Polar metabolites in lung tissue of male Long-Evans rats breathing filtered air (HILIC, positive mode)

Adult male Long-Evans rats served as filtered-air controls in a two-week whole-body inhalation study of eucalyptus wood smoke, a model of repeated wildland-firefighter exposure. Pieces of the left lung were frozen, extracted with cold acetonitrile–water, and analysed by untargeted high-resolution LC-MS with hydrophilic interaction chromatography in positive ion mode.

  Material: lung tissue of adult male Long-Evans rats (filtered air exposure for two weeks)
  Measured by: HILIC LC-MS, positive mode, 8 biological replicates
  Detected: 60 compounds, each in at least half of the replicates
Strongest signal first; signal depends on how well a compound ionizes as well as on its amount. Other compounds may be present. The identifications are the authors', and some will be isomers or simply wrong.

1. Histidine
2. Glutamic acid
3. Proline
4. Creatine
5. Phenylalanine
6. Glutamine
7. Nicotinamide
8. Cystine
9. CAR 2:0
10. Methionine
11. Taurine
12. Serine
13. Tyrosine
14. 1-Methylhistidine
15. Tryptophan
16. N6,N6,N6-Trimethyllysine
17. Phosphoethanolamine
18. Cytosine
19. Phenylpyruvic acid
20. Epinephrine
21. Indole
22. Histamine
23. Benzoic acid
24. Citrulline
25. Trigonelline
26. Cytidine
27. Creatinine
28. Docosahexaenoic acid
29. Hypotaurine
30. gamma-Linolenic acid
31. Pantothenic acid
32. Oleic acid
33. Linoleic acid
34. Glutathione
35. Sphinganine
36. Uric acid
37. N-Acetyllysine
38. Uracil
39. Glucosamine
40. CMP
41. S-Adenosylhomocysteine
42. Methyl indole-3-acetate
43. Palmitoleic acid
44. Phenylethylamine
45. Riboflavin
46. Pyridoxamine
47. Imidazoleacetic acid
48. Pyridoxal
49. Cystathionine
50. Cytidine 2',3'-cyclic phosphate
51. Biliverdin
52. Bilirubin
53. GMP
54. Cholic acid
55. NMN
56. Cysteinesulfinic acid
57. dCMP
58. Serotonin
59. Indoleacetaldehyde
60. 5-Hydroxyindoleacetic acid; detected in 7 of 8

Free amino acids such as histidine, glutamic acid, proline, phenylalanine and glutamine lead the list, alongside creatine, taurine and acetylcarnitine, which fits a metabolically active tissue. Signal in this kind of untargeted analysis depends on how well each compound ionizes, so the order is not a true ranking of concentrations. Lung tissue holds blood, so some circulating metabolites such as bilirubin may come partly from blood.